PACSIN1 Protein kinase C and casein kinase substrate in neurons protein 1, Bos taurus

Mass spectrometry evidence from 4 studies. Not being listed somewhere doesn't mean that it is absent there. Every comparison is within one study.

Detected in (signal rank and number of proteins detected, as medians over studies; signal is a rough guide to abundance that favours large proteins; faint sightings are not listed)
cerebral cortex; #120 of 1200 (1 study)
arcuate nucleus; #510 of 4300 (1 study)
vitreous humor; #470 of 1200 (1 study)

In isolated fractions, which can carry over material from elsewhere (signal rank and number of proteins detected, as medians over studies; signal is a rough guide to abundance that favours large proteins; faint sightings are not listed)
rod outer segments, membranes; #540 of 2900 (1 study)